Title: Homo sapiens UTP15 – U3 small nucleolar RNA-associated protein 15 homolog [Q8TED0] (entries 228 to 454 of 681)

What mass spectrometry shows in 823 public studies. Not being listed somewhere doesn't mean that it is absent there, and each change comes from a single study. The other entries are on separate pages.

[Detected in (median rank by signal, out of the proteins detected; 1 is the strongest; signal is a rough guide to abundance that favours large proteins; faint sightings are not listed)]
- NCI-H23 cells | no. 2000 of 5400 (2 studies, 1400 to 2500)
- lentoid bodies | no. 2500 of 8700 (1 study)
- KBM-7 cells | no. 2300 of 7500 (1 study)
- IGROV1 cells | no. 1900 of 5200 (1 study)
- COR-L24 cells | no. 2500 of 8500 (1 study)
- OVCAR-8 cells | no. 2200 of 6300 (2 studies, 2000 to 2300)
- OCI-AML5 cells | no. 2100 of 5900 (1 study)
- OCI-AML2 cells | no. 2000 of 5200 (2 studies, 1600 to 2300)
- MCF7 and T47D cells | no. 2300 of 7400 (1 study)
- PC-3 cells | no. 2100 of 5800 (8 studies, middle half 1900 to 2200)
- CHP-212 cells | no. 1200 of 1900 (1 study)
- H441 cells | no. 2400 of 7600 (3 studies, 1100 to 2500)
- RT-112 cells | no. 1400 of 2600 (1 study)
- HUVEC-CS cells | no. 2100 of 5900 (1 study)
- AGS cells | no. 2000 of 5300 (3 studies, 1800 to 2200)
- LP-1 cells | no. 2500 of 8100 (1 study)
- MV4-11 cells | no. 2300 of 6700 (5 studies, 2100 to 4400)
- MD55A3 cells | no. 2400 of 7700 (1 study)
- CD8+ CAR-T cells | no. 2200 of 6400 (1 study)
- BT40 cells | no. 1900 of 4600 (1 study)
- neural progenitor cells | no. 2200 of 6500 (4 studies, 1500 to 3400)
- AsPC-1 cells | no. 2000 of 5300 (2 studies, 1900 to 2100)
- JHOC-5 cells | no. 2300 of 6900 (2 studies, 2200 to 2400)
- CD34+ hematopoietic stem/progenitor cells | no. 2300 of 7000 (1 study)
- induced neurons | no. 2400 of 7600 (3 studies, 1500 to 4100)
- H9 embryonic stem cells | no. 1900 of 4600 (1 study)
- cholangiocytes | no. 2400 of 7500 (1 study)
- aortic endothelial cells | no. 2600 of 8600 (1 study)
- MM6 cells | no. 2200 of 5900 (1 study)
- kidney endothelial cells | no. 2600 of 8500 (1 study)
- MCF7 cells | no. 2200 of 6100 (20 studies, middle half 1300 to 3100)
- valve interstitial cells | no. 2500 of 7600 (1 study)
- UT-7 cells | no. 2200 of 5900 (1 study)
- PL-21 cells | no. 2200 of 5700 (1 study)
- umbilical vein endothelial cells | no. 2100 of 5400 (3 studies, 1600 to 2500)
- foreskin fibroblasts | no. 2400 of 7200 (1 study)
- RPE1 cells | no. 2100 of 5100 (2 studies, 1700 to 2400)
- limbal epithelial stem cells | no. 1900 of 4100 (1 study)
- MOLM-13 cells | no. 2200 of 5800 (3 studies, 1600 to 2500)
- AML blasts | no. 2200 of 5800 (2 studies, 1400 to 3000)
- hCMEC/D3 cells | no. 2200 of 5500 (2 studies, 2100 to 2200)
- iPSC-derived myoblasts | no. 2200 of 5700 (1 study)
- NIH:OVCAR-3 cells | no. 2000 of 4900 (1 study)
- N/TERT keratinocytes | no. 2000 of 4700 (1 study)
- lung endothelial cells | no. 2700 of 8500 (1 study)
- ChiPS4 cells | no. 1800 of 3900 (1 study)
- LUHMES cells | no. 2000 of 4700 (2 studies, 1800 to 2200)
- DAOY cells | no. 2500 of 7000 (1 study)
- SW1990 cells | no. 2500 of 7000 (1 study)
- A673 cells | no. 2300 of 5900 (2 studies, 1000 to 3500)
- Calu-3 cells | no. 2600 of 7400 (2 studies, 1700 to 3400)
- SET-2 cells | no. 2300 of 5900 (1 study)
- iPSC-derived cardiomyocyte differentiation culture | no. 2000 of 4400 (1 study)
- EGI-1 cells | no. 2300 of 5800 (1 study)
- leukemic stem/progenitor cells | no. 2600 of 7800 (1 study)
- JJN-3 cells | no. 2800 of 8400 (1 study)
- C3A cells | no. 1800 of 3400 (1 study)
- 22Rv1 cells | no. 2200 of 5600 (4 studies, 1300 to 2600)
- ACH-3P cells | no. 1500 of 2600 (1 study)
- endothelial cells | no. 2000 of 4300 (1 study)
- A549 cells (Homo sapiens with Influenza B virus) | no. 2200 of 5300 (1 study)
- trophoblast stem cells | no. 2200 of 5200 (2 studies, 1600 to 2700)
- OMM2.5 cells | no. 1800 of 3400 (1 study)
- CHLA-266 cells | no. 1600 of 2700 (1 study)
- AML cells | no. 2300 of 5800 (4 studies, 2100 to 2900)
- SCC-25 cells | no. 1700 of 3300 (1 study)
- PNT1A cells | no. 2200 of 5300 (1 study)
- A549 cells (Homo sapiens with Severe acute respiratory syndrome coronavirus 2) | no. 1900 of 4100 (4 studies, 1600 to 3000)
- mesangial cells | no. 2500 of 6800 (1 study)
- SW48 cells | no. 1800 of 3400 (1 study)
- lymphoma cell lines | no. 2900 of 9100 (1 study)
- cancer-associated fibroblasts | no. 2500 of 6700 (2 studies, 2100 to 3000)
- myospheres | no. 1500 of 2500 (1 study)
- Ewing sarcoma xenograft tumors (Homo sapiens with Mus musculus) | no. 2300 of 5600 (1 study)
- pancreatic islets | no. 2100 of 4700 (1 study)
- fibroblasts (Homo sapiens with human cytomegalovirus) | no. 2500 of 6600 (1 study)
- DKFZ-BT40 cells | no. 2300 of 5600 (1 study)
- OCI-AML3 cells | no. 2000 of 4300 (3 studies, 1700 to 2300)
- liver sinusoidal endothelial cells | no. 2600 of 6800 (1 study)
- HBEC3-KT cells | no. 2100 of 4600 (1 study)
- patient-derived tumoroids | no. 2500 of 6600 (1 study)
- ACHN cells | no. 1800 of 3400 (1 study)
- ML-2 cells | no. 2400 of 5800 (1 study)
- OPM-2 cells | no. 2800 of 8100 (1 study)
- peripheral blood leukemia cells | no. 2400 of 5600 (3 studies, 2100 to 3000)
- Hep3B2.1-7 cells | no. 2500 of 6600 (1 study)
- SK-N-BE(2) cells | no. 2500 of 6600 (2 studies, 1100 to 4000)
- iPSC-derived endothelial cells | no. 2600 of 6700 (1 study)
- LM3 cells | no. 2300 of 5300 (1 study)
- iPSC-derived neuronal cells | no. 2800 of 7600 (1 study)
- ARPE-19 cells | no. 2600 of 6600 (2 studies, 2000 to 3100)
- iPSC-derived astrocytes (Homo sapiens with JC polyomavirus) | no. 2800 of 7600 (1 study)
- HEL cells | no. 2400 of 5500 (1 study)
- RD cells (Homo sapiens with Enterovirus A71) | no. 1600 of 2600 (1 study)
- HUVEC | no. 2600 of 6500 (5 studies, 2500 to 2800)
- HFFF-TERT fibroblasts (Homo sapiens with Human betaherpesvirus 5) | no. 2700 of 7000 (2 studies, 2100 to 3300)
- A549-hACE2 cells (Homo sapiens with Severe acute respiratory syndrome coronavirus 2) | no. 2600 of 6700 (1 study)
- HFF-1 cells (Homo sapiens with Human betaherpesvirus 5) | no. 2300 of 5100 (1 study)
- Caco-2 cells (Homo sapiens with Severe acute respiratory syndrome coronavirus 2) | no. 2300 of 5100 (4 studies, 1800 to 3300)
- bone marrow plasma cells | no. 2300 of 4900 (2 studies, 2100 to 2400)
- Patu-T cells | no. 1700 of 2800 (1 study)
- PL45 cells | no. 1600 of 2500 (1 study)
- Capan-2 cells | no. 2300 of 4900 (1 study)
- iPSC-derived neural cells | no. 3000 of 8300 (1 study)
- glioblastoma stem cells | no. 1800 of 2900 (2 studies, 1400 to 2100)
- naive T cells | no. 2400 of 5400 (1 study)
- HFFF-TERT fibroblasts (Homo sapiens with Vaccinia virus) | no. 2700 of 6900 (2 studies, 2600 to 2900)
- Panc-1 cells | no. 2700 of 6600 (5 studies, 1400 to 2900)
- A549-ACE2 cells (Homo sapiens with Severe acute respiratory syndrome-related coronavirus) | no. 2500 of 5700 (1 study)
- mammary xenograft tumor (Homo sapiens with Mus musculus) | no. 3000 of 8100 (1 study)
- ECRF24 cells | no. 1900 of 3300 (1 study)
- BJ-5ta cells | no. 2600 of 6400 (1 study)
- NB4 cells | no. 2300 of 4900 (2 studies)
- Huh7 xenograft tumor (Homo sapiens with Mus musculus) | no. 2200 of 4400 (1 study)
- OVSAHO cells | no. 2300 of 5000 (1 study)
- PC-3 and PC-3M cells | no. 1700 of 2600 (1 study)
- liver endothelial cells | no. 3000 of 8400 (1 study)
- A549-hACE2 cells | no. 2700 of 6700 (1 study)
- NLF cells | no. 2000 of 3600 (1 study)
- DU145 cells | no. 2600 of 6200 (2 studies, 2100 to 3100)
- CD4+ CAR-T cells | no. 2400 of 5100 (1 study)
- pericytes | no. 2700 of 6500 (1 study)
- 451Lu cells | no. 2100 of 4000 (1 study)
- WPMY-1 cells | no. 1900 of 3100 (1 study)
- coronary artery endothelial cells | no. 1900 of 3100 (1 study)
- cardiac endothelial cells | no. 3100 of 8400 (1 study)
- A1847 cells | no. 2200 of 4400 (1 study)
- HFF-1 cells | no. 2900 of 7200 (2 studies, 2400 to 3400)
- HFFF-TERT fibroblasts | no. 2800 of 6900 (2 studies, 2700 to 3000)
- DKFZ-BT66 cells | no. 2600 of 5700 (1 study)
- memory T cells | no. 2500 of 5500 (1 study)
- hematopoietic stem cells | no. 2000 of 3500 (1 study)
- glioblastoma cells | no. 2900 of 7200 (3 studies, 2500 to 7000)
- HBLAK cells | no. 1700 of 2400 (1 study)
- Mono-Mac-6 cells | no. 2600 of 6000 (1 study)
- H1944 cells | no. 1800 of 2700 (1 study)
- LN-229 cells | no. 1800 of 2900 (1 study)
- skin fibroblasts | no. 3000 of 7300 (2 studies, 1700 to 4200)
- mesenchymal stem cells | no. 2900 of 6900 (2 studies, 2300 to 3500)
- 143B cells | no. 2300 of 4500 (1 study)
- BT-549 cells | no. 2900 of 7200 (2 studies, 2100 to 3800)
- lung microvascular endothelial cells | no. 2400 of 4600 (1 study)
- blastocyst | no. 2700 of 5800 (1 study)
- THP-1 macrophages | no. 2600 of 5500 (6 studies, 2000 to 3400)
- blood outgrowth endothelial cells | no. 3200 of 8300 (1 study)
- enteroids | no. 2800 of 6300 (1 study)
- Hs 578T cells | no. 2700 of 5600 (2 studies, 1600 to 3700)
- fibroblasts (Homo sapiens with Murine respirovirus) | no. 3000 of 7300 (1 study)
- brain microvascular endothelial cells | no. 2500 of 5100 (4 studies, 2300 to 3200)
- EBC-1 cells | no. 3000 of 7100 (1 study)
- NCI-H2030 cells | no. 2700 of 5600 (2 studies, 2600 to 2800)
- Caki-1 cells | no. 2100 of 3400 (1 study)
- MOLT-4 cells | no. 2700 of 5600 (2 studies, 2400 to 3000)
- K029A cells | no. 2900 of 6600 (1 study)
- intermediate monocytes | no. 2300 of 4100 (1 study)
- MFM223 and MDA-MB-231 cells | no. 3000 of 6900 (1 study)
- pericytes (Homo sapiens with Human immunodeficiency virus 1 with Severe acute respiratory syndrome coronavirus 2) | no. 3000 of 6500 (1 study)
- astrocytes | no. 2700 of 5600 (1 study)
- skin organoid epidermis | no. 3100 of 7100 (1 study)
- CD34+ bone marrow cells | no. 2400 of 4100 (1 study)
- organotypic epidermis | no. 3000 of 6700 (1 study)
- QH cells | no. 2200 of 3500 (1 study)
- HSMM-C3 cells | no. 2400 of 4100 (1 study)
- H1792 cells | no. 2000 of 2900 (1 study)
- SCC13 cells | no. 2500 of 4400 (1 study)
- NBL-S cells | no. 2300 of 3900 (1 study)
- H226 cells | no. 2100 of 3100 (1 study)
- pericytes (Homo sapiens with Severe acute respiratory syndrome coronavirus 2) | no. 3000 of 6500 (1 study)
- HCT-15 cells | no. 2800 of 5400 (1 study)
- P12-ICHIKAWA cells | no. 2200 of 3300 (1 study)
- KM12L4a cells | no. 2900 of 5600 (1 study)
- H1975 cells | no. 2100 of 3000 (1 study)
- astrocytes (Homo sapiens with Human immunodeficiency virus 1 with Severe acute respiratory syndrome coronavirus 2) | no. 2900 of 5600 (1 study)
- SK-OV-3 cells | no. 2700 of 4900 (1 study)
- PEER cells | no. 2300 of 3400 (1 study)
- iPSC-derived astrocytes | no. 3200 of 6800 (3 studies, 2300 to 3500)
- SCaBER cells | no. 2800 of 5400 (1 study)
- iPSC-derived dopaminergic neurons | no. 3700 of 8800 (1 study)
- peripheral blood mononuclear cells | no. 3100 of 6100 (4 studies, 2100 to 3600)
- kidney organoids | no. 2500 of 4200 (1 study)
- CCRF-CEM cells | no. 2400 of 3600 (1 study)
- astrocytes (Homo sapiens with Severe acute respiratory syndrome coronavirus 2) | no. 2900 of 5600 (1 study)
- keratinocytes | no. 2600 of 4600 (2 studies, 2100 to 3200)
- KMS-34 cells | no. 2700 of 4700 (1 study)
- BxPC-3 cells | no. 2300 of 3400 (2 studies)
- pancreatic stellate cells | no. 2600 of 4200 (1 study)
- BeWo b30 cells | no. 2500 of 4000 (1 study)
- bronchial epithelial cells | no. 2700 of 4600 (2 studies, 2200 to 3200)
- iPSC-derived podocytes | no. 2300 of 3400 (1 study)
- T cells | no. 2700 of 4600 (4 studies, 1700 to 3600)
- 3D bone model | no. 2300 of 3300 (1 study)
- H4 cells | no. 2900 of 5100 (1 study)
- endometrium | no. 2500 of 4000 (1 study)
- MOLT-16 cells | no. 2300 of 3400 (1 study)
- granulosa cells | no. 2700 of 4600 (1 study)
- ovarian tumor | no. 3500 of 7300 (3 studies, 3400 to 4400)
- lung | no. 3800 of 8800 (3 studies, 3200 to 4800)
- breast tumor | no. 2800 of 4600 (1 study)
- C-28/I2 cells | no. 2500 of 3800 (1 study)
- melanoma | no. 3500 of 7300 (1 study)
- Ewing sarcoma cells | no. 3500 of 7300 (1 study)
- Ishikawa cells | no. 3500 of 6800 (1 study)
- iPSC-derived macrophages | no. 4000 of 9100 (1 study)
- peripheral blood AML blasts | no. 3100 of 5500 (1 study)
- pancreatic tumor | no. 3800 of 8200 (2 studies, 3600 to 4000)
- CaOV3 cells | no. 3000 of 5000 (1 study)
- iPSC-derived microglia | no. 3500 of 6700 (2 studies, 3000 to 4000)
- coronary artery smooth muscle cells | no. 2700 of 4000 (1 study)
- intracellular in epithelial cells (Pseudomonas aeruginosa with Homo sapiens) | no. 2800 of 4200 (1 study)
- endothelial colony forming cells | no. 3900 of 8300 (1 study)
- NT2-D1 cells | no. 3100 of 5000 (1 study)
- dermal fibroblasts | no. 3400 of 6200 (4 studies, 2700 to 3800)
- NCI-H292 cells | no. 3300 of 6000 (1 study)
- IMR-90 cells | no. 3700 of 7500 (1 study)
- metastatic pancreatic ductal adenocarcinoma tumor | no. 3600 of 7000 (1 study)
- luminal progenitor cells | no. 3300 of 5800 (1 study)
- OECM-1 cells | no. 3600 of 6700 (1 study)
- peripheral blood leukocytes | no. 2800 of 4100 (1 study)
- bronchial epithelial cells (Homo sapiens with Severe acute respiratory syndrome-related coronavirus) | no. 3300 of 5400 (1 study)
- Burkitt lymphoma tumor | no. 3100 of 4900 (1 study)
- stem cell-derived islets | no. 3000 of 4700 (1 study)
- MUTZ-3 cells | no. 2900 of 4200 (1 study)
- iPSC-derived retinal pigment epithelium | no. 3900 of 7600 (1 study)
- head and neck squamous cell carcinoma tumor | no. 4300 of 9200 (1 study)
- neurons | no. 3500 of 5800 (1 study)
- bronchial epithelial cells (Homo sapiens with Severe acute respiratory syndrome coronavirus 2) | no. 3300 of 5400 (1 study)
- double-positive cells | no. 3500 of 5800 (1 study)